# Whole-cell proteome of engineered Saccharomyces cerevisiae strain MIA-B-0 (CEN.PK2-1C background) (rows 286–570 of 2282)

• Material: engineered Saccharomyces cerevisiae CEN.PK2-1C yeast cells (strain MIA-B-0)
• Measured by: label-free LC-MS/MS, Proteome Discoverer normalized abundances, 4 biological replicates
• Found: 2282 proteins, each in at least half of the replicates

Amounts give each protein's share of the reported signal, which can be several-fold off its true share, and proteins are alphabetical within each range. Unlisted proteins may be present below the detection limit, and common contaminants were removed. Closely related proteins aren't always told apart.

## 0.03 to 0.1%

| gene name | protein |
| --- | --- |
| ACB1 | Acyl-CoA-binding protein |
| ADE12 | Adenylosuccinate synthetase |
| ADE16 | Bifunctional purine biosynthesis protein ADE16 |
| ADE4 | Amidophosphoribosyltransferase |
| ADH3 | Alcohol dehydrogenase 3, mitochondrial |
| ADO1 | Adenosine kinase |
| AIM24 | Altered inheritance of mitochondria protein 24, mitochondrial |
| AIM41 | Altered inheritance of mitochondria protein 41, mitochondrial |
| AMS1 | Alpha-mannosidase |
| APA1 | Protein APA1 |
| APE1 | Vacuolar aminopeptidase 1 |
| APE3 | Aminopeptidase Y |
| ARA1 | D-arabinose dehydrogenase [NAD(P)+] heavy chain |
| ARB1 | ABC transporter ATP-binding protein ARB1 |
| ARC1 | tRNA-aminoacylation cofactor ARC1 |
| ARG3 | Ornithine carbamoyltransferase |
| ARG4 | Argininosuccinate lyase |
| ARO2 | Chorismate synthase ARO2 |
| ARO4 | Phospho-2-dehydro-3-deoxyheptonate aldolase, tyrosine-inhibited |
| ARO8 | Aromatic/aminoadipate aminotransferase 1 |
| ARP3 | Actin-related protein 3 |
| ASN1 | Asparagine synthetase [glutamine-hydrolyzing] 1 |
| ATP15 | ATP synthase subunit epsilon, mitochondrial |
| ATP17 | ATP synthase subunit f, mitochondrial |
| ATP18 | ATP synthase subunit J, mitochondrial |
| BAT1 | Branched-chain-amino-acid aminotransferase, mitochondrial |
| BBC1 | Myosin tail region-interacting protein MTI1 |
| BMH2 | Protein BMH2 |
| CAM1 | Elongation factor 1-gamma 1 |
| CAR2 | Ornithine aminotransferase |
| CCT2 | T-complex protein 1 subunit beta |
| CCT3 | T-complex protein 1 subunit gamma |
| CCT8 | T-complex protein 1 subunit theta |
| CDC33 | Eukaryotic translation initiation factor 4E |
| CDC37 | Hsp90 co-chaperone Cdc37 |
| CIT2 | Citrate synthase, peroxisomal |
| CLC1 | Clathrin light chain |
| CLU1 | Clustered mitochondria protein 1 |
| COX12 | Cytochrome c oxidase subunit 12, mitochondrial |
| COX13 | Cytochrome c oxidase subunit 13, mitochondrial |
| COX5A | Cytochrome c oxidase subunit 5A, mitochondrial |
| CPA2 | Carbamoyl phosphate synthase arginine-specific large chain |
| CPR3 | Peptidyl-prolyl cis-trans isomerase C, mitochondrial |
| CPR6 | Peptidyl-prolyl cis-trans isomerase CPR6 |
| CRN1 | Coronin-like protein |
| CTT1 | Catalase T |
| CUB1 | Cu(2+) suppressing and bleomycin sensitive protein 1 |
| CYT1 | Cytochrome c1, heme protein, mitochondrial |
| DBP5 | ATP-dependent RNA helicase DBP5 |
| DCS1 | m7GpppX diphosphatase |
| DCS2 | Inactive diphosphatase DCS2 |
| DED1 | ATP-dependent RNA helicase DED1 |
| DED81 | Asparagine--tRNA ligase, cytoplasmic |
| DPM1 | Dolichol-phosphate mannosyltransferase |
| DSK2 | Ubiquitin domain-containing protein DSK2 |
| ECM33 | Cell wall protein ECM33 |
| EDE1 | EH domain-containing and endocytosis protein 1 |
| EGD1 | Nascent polypeptide-associated complex subunit beta-1 |
| ERG6 | Sterol 24-C-methyltransferase ERG6 |
| FAA1 | Long-chain-fatty-acid--CoA ligase 1 |
| FES1 | Hsp70 nucleotide exchange factor FES1 |
| FRS1 | Phenylalanine--tRNA ligase beta subunit |
| FRS2 | Phenylalanine--tRNA ligase alpha subunit |
| FUN12 | Eukaryotic translation initiation factor 5B |
| FUR1 | Uracil phosphoribosyltransferase |
| GCD11 | Eukaryotic translation initiation factor 2 subunit gamma |
| GCV1 | Aminomethyltransferase, mitochondrial |
| GCY1 | Glycerol 2-dehydrogenase (NADP(+)) |
| GDH2 | NAD-specific glutamate dehydrogenase |
| GET3 | ATPase GET3 |
| GLC3 | 1,4-alpha-glucan-branching enzyme |
| GLN4 | Glutamine--tRNA ligase |
| GLO3 | ADP-ribosylation factor GTPase-activating protein GLO3 |
| GLR1 | Glutathione reductase |
| GOR1 | Glyoxylate reductase 1 |
| GPD2 | Glycerol-3-phosphate dehydrogenase [NAD(+)] 2, mitochondrial |
| GPP1 | Glycerol-1-phosphate phosphohydrolase 1 |
| GRE2 | NADPH-dependent methylglyoxal reductase GRE2 |
| GUA1 | GMP synthase [glutamine-hydrolyzing] |
| GUK1 | Guanylate kinase |
| HBN1 | Putative nitroreductase HBN1 |
| HCH1 | Hsp90 co-chaperone HCH1 |
| HCR1 | Eukaryotic translation initiation factor 3 subunit J |
| HHT1 | Histone H3 |
| HIS1 | ATP phosphoribosyltransferase |
| HRI1 | Protein HRI1 |
| HSP42 | Heat shock protein 42 |
| HYR1 | Glutathione peroxidase-like peroxiredoxin HYR1 |
| IDP2 | Isocitrate dehydrogenase [NADP] cytoplasmic |
| ILS1 | Isoleucine--tRNA ligase, cytoplasmic |
| ILV1 | Threonine dehydratase, mitochondrial |
| ILV3 | Dihydroxy-acid dehydratase, mitochondrial |
| IMD3 | Inosine-5'-monophosphate dehydrogenase 3 |
| KAP123 | Importin subunit beta-4 |
| KES1 | Oxysterol-binding protein homolog 4 |
| LEA1 | U2 small nuclear ribonucleoprotein A' |
| LEU1 | 3-isopropylmalate dehydratase |
| LYS2 | L-2-aminoadipate reductase |
| MAL32 | Alpha-glucosidase MAL32 |
| MCR1 | NADH-cytochrome b5 reductase 2 |
| MDH3 | Malate dehydrogenase, peroxisomal |
| MET7 | Folylpolyglutamate synthase |
| MGE1 | GrpE protein homolog, mitochondrial |
| MIR1 | Mitochondrial phosphate carrier protein |
| MLC1 | Myosin light chain 1 |
| MNP1 | Large ribosomal subunit protein bL12m |
| MPM1 | Mitochondrial peculiar membrane protein 1 |
| MRT4 | Ribosome assembly factor MRT4 |
| MVD1 | Diphosphomevalonate decarboxylase |
| MXR1 | Peptide methionine sulfoxide reductase |
| MYO3 | Myosin-3 |
| NDI1 | Rotenone-insensitive NADH-ubiquinone oxidoreductase, mitochondrial |
| NNR2 | ATP-dependent (S)-NAD(P)H-hydrate dehydratase |
| NOP1 | rRNA 2'-O-methyltransferase fibrillarin |
| NPL3 | Serine/arginine (SR)-type shuttling mRNA binding protein NPL3 |
| NPL6 | Chromatin structure-remodeling complex subunit RSC7 |
| NQM1 | Transaldolase NQM1 |
| NSR1 | Nuclear localization sequence-binding protein |
| NTF2 | Nuclear transport factor 2 |
| OYE3 | NADPH dehydrogenase 3 |
| PAI3 | Protease A inhibitor 3 |
| PAT1 | Deadenylation-dependent mRNA-decapping factor PAT1 |
| PBI2 | Protease B inhibitor 2 |
| PDA1 | Pyruvate dehydrogenase E1 component subunit alpha, mitochondrial |
| PDC6 | Pyruvate decarboxylase isozyme 3 |
| PDH1 | Probable 2-methylcitrate dehydratase |
| PFY1 | Profilin |
| PHB1 | Prohibitin-1 |
| PHB2 | Prohibitin-2 |
| PHO88 | SRP-independent targeting protein 3 |
| PMA1 | Plasma membrane ATPase 1 |
| PMI40 | Mannose-6-phosphate isomerase |
| PNC1 | Nicotinamidase |
| PRE5 | Proteasome subunit alpha type-6 |
| PRE6 | Proteasome subunit alpha type-4 |
| PRE8 | Proteasome subunit alpha type-2 |
| PRE9 | Proteasome subunit alpha type-3 |
| PRO2 | Gamma-glutamyl phosphate reductase |
| PUP2 | Proteasome subunit alpha type-5 |
| PUS4 | tRNA pseudouridine synthase 4 |
| PYC1 | Pyruvate carboxylase 1 |
| RBL2 | Tubulin-specific chaperone A |
| RDL1 | Thiosulfate:glutathione sulfurtransferase |
| RHO1 | GTP-binding protein RHO1 |
| RIM1 | Single-stranded DNA-binding protein RIM1, mitochondrial |
| RIP1 | Cytochrome b-c1 complex subunit Rieske, mitochondrial |
| RNR2 | Ribonucleoside-diphosphate reductase small chain 1 |
| RPB2 | DNA-directed RNA polymerase II subunit RPB2 |
| RPL16B | Large ribosomal subunit protein uL13B |
| RPL17A | Large ribosomal subunit protein uL22A |
| RPL30 | Large ribosomal subunit protein eL30 |
| RPL37A | Large ribosomal subunit protein eL37A |
| RPL43B | Large ribosomal subunit protein eL43B |
| RPL6A | Large ribosomal subunit protein eL6A |
| RPL7A | Large ribosomal subunit protein uL30A |
| RPL8B | Large ribosomal subunit protein eL8B |
| RPN1 | 26S proteasome regulatory subunit RPN1 |
| RPN11 | Ubiquitin carboxyl-terminal hydrolase RPN11 |
| RPN2 | 26S proteasome regulatory subunit RPN2 |
| RPN8 | 26S proteasome regulatory subunit RPN8 |
| RPP1B | Large ribosomal subunit protein P1B |
| RPS10A | Small ribosomal subunit protein eS10A |
| RPS14A | Small ribosomal subunit protein uS11A |
| RPS1A | Small ribosomal subunit protein eS1A |
| RPS1B | Small ribosomal subunit protein eS1B |
| RPS25A | Small ribosomal subunit protein eS25A |
| RPS7B | Small ribosomal subunit protein eS7B |
| RPT1 | 26S proteasome regulatory subunit 7 homolog |
| RPT2 | 26S proteasome regulatory subunit 4 homolog |
| RPT3 | 26S proteasome regulatory subunit 6B homolog |
| RPT4 | 26S proteasome subunit RPT4 |
| RPT5 | 26S proteasome regulatory subunit 6A |
| RSP5 | E3 ubiquitin-protein ligase RSP5 |
| RTN2 | Reticulon-like protein 2 |
| RVB2 | RuvB-like protein 2 |
| SAC6 | Fimbrin |
| SAM1 | S-adenosylmethionine synthase 1 |
| SAM2 | S-adenosylmethionine synthase 2 |
| SBP1 | Single-stranded nucleic acid-binding protein |
| SCL1 | Proteasome subunit alpha type-1 |
| SDH2 | Succinate dehydrogenase [ubiquinone] iron-sulfur subunit, mitochondrial |
| SEC21 | Coatomer subunit gamma |
| SEC23 | Protein transport protein SEC23 |
| SEC24 | Protein transport protein SEC24 |
| SEC31 | Protein transport protein SEC31 |
| SER1 | Phosphoserine aminotransferase |
| SES1 | Serine--tRNA ligase, cytoplasmic |
| SFC1 | Succinate/fumarate mitochondrial transporter |
| SIP18 | Protein SIP18 |
| SMT3 | Ubiquitin-like protein SMT3 |
| SNU13 | 13 kDa ribonucleoprotein-associated protein |
| SPT16 | FACT complex subunit SPT16 |
| SSB2 | Ribosome-associated molecular chaperone SSB2 |
| SSD1 | Protein SSD1 |
| SUI1 | Eukaryotic translation initiation factor eIF-1 |
| SUI2 | Eukaryotic translation initiation factor 2 subunit alpha |
| SUP35 | Eukaryotic peptide chain release factor GTP-binding subunit |
| TAN1 | tRNA acetyltransferase TAN1 |
| TCP1 | T-complex protein 1 subunit alpha |
| TFS1 | Carboxypeptidase Y inhibitor |
| THO1 | Protein THO1 |
| THS1 | Threonine--tRNA ligase, cytoplasmic |
| TIF4631 | Eukaryotic initiation factor 4F subunit p150 |
| TIF5 | Eukaryotic translation initiation factor 5 |
| TIF6 | Eukaryotic translation initiation factor 6 |
| TIM11 | ATP synthase subunit e, mitochondrial |
| TIM9 | Mitochondrial import inner membrane translocase subunit TIM9 |
| TKL2 | Transketolase 2 |
| TMA17 | Translation machinery-associated protein 17 |
| TPS1 | Alpha,alpha-trehalose-phosphate synthase [UDP-forming] 56 kDa subunit |
| TRP5 | Tryptophan synthase |
| TRR1 | Thioredoxin reductase 1 |
| TRX1 | Thioredoxin-1 |
| TRX2 | Thioredoxin-2 |
| TUB2 | Tubulin beta chain |
| TUP1 | General transcriptional corepressor TUP1 |
| URA5 | Orotate phosphoribosyltransferase 1 |
| VMA10 | V-type proton ATPase subunit G |
| VMA5 | V-type proton ATPase subunit C |
| VPH1 | V-type proton ATPase subunit a, vacuolar isoform |
| YAT2 | Carnitine O-acetyltransferase YAT2 |
| YBR056W | Uncharacterized glycosyl hydrolase YBR056W |
| YCP4 | Flavoprotein-like protein YCP4 |
| YDJ1 | Mitochondrial protein import protein MAS5 |
| YDR341C | Arginine--tRNA ligase, cytoplasmic |
| YGR130C | Uncharacterized protein YGR130C |
| YGR250C | Uncharacterized RNA-binding protein YGR250C |
| YHM2 | Citrate/oxoglutarate carrier protein |
| YHR138C | Uncharacterized protein YHR138C |
| YMR090W | UPF0659 protein YMR090W |
| YMR178W | Uncharacterized protein YMR178W |
| YMR226C | NADP-dependent 3-hydroxy acid dehydrogenase |
| YMR315W | Uncharacterized protein YMR315W |
| YPR010C-A | UPF0495 protein YPR010C-A |
| YPR098C | Uncharacterized mitochondrial outer membrane protein YPR098C |
| YPR1 | Aldehyde reductase YPR1 |
| YPT7 | Ypt/Rab-type GTPase YPT7 |
| YRB1 | Ran-specific GTPase-activating protein 1 |
| ZUO1 | Zuotin |

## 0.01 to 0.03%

| gene | description |
| --- | --- |
| AHA1 | Hsp90 co-chaperone AHA1 |
| AIM9 | Altered inheritance of mitochondria protein 9, mitochondrial |
| ALD3 | Aldehyde dehydrogenase [NAD(P)+] 2 |
| ARO3 | Phospho-2-dehydro-3-deoxyheptonate aldolase, phenylalanine-inhibited |
| ATP20 | ATP synthase subunit g, mitochondrial |
| BNA1 | 3-hydroxyanthranilate 3,4-dioxygenase |
| CCT4 | T-complex protein 1 subunit delta |
| CCT5 | T-complex protein 1 subunit epsilon |
| COX2 | Cytochrome c oxidase subunit 2 |
| DJP1 | DnaJ-like protein 1 |
| DNM1 | Dynamin-related protein DNM1 |
| FMP16 | Protein FMP16, mitochondrial |
| FPR3 | Peptidyl-prolyl cis-trans isomerase |
| GCV3 | Glycine cleavage system H protein, mitochondrial |
| GFA1 | Glutamine--fructose-6-phosphate aminotransferase [isomerizing] |
| GGA2 | ADP-ribosylation factor-binding protein GGA2 |
| HSP31 | Glutathione-independent glyoxalase HSP31 |
| ILV6 | Acetolactate synthase small subunit, mitochondrial |
| MAE1 | NAD-dependent malic enzyme, mitochondrial |
| MIC60 | MICOS complex subunit MIC60 |
| NAP1 | Nucleosome assembly protein |
| PDX1 | Pyruvate dehydrogenase complex protein X component, mitochondrial |
| PIM1 | Lon protease homolog, mitochondrial |
| PRE7 | Proteasome subunit beta type-6 |
| PST1 | Cell wall mannoprotein PST1 |
| PUB1 | Nuclear and cytoplasmic polyadenylated RNA-binding protein PUB1 |
| RPN12 | 26S proteasome regulatory subunit RPN12 |
| RPN5 | 26S proteasome regulatory subunit RPN5 |
| RPN9 | 26S proteasome regulatory subunit RPN9 |
| RPS29A | Small ribosomal subunit protein uS14A |
| RRP5 | rRNA biogenesis protein RRP5 |
| RVB1 | RuvB-like protein 1 |
| SAR1 | Small COPII coat GTPase SAR1 |
| SCS2 | Vesicle-associated membrane protein-associated protein SCS2 |
| SER3 | D-3-phosphoglycerate dehydrogenase 1 |
| SML1 | Ribonucleotide reductase inhibitor protein SML1 |
| SSB1 | Ribosome-associated molecular chaperone SSB1 |
| SUP45 | Eukaryotic peptide chain release factor subunit 1 |
| SYP1 | Suppressor of yeast profilin deletion |
| TPM2 | Tropomyosin-2 |
| TPS2 | Trehalose-phosphatase |
| TRX3 | Thioredoxin-3, mitochondrial |
| VMA13 | V-type proton ATPase subunit H |
| YMR31 | Alpha-ketoglutarate dehydrogenase subunit 4, mitochondrial |
| YPS1 | Aspartic proteinase 3 |
| ZPR1 | Zinc finger chaperone ZPR1 |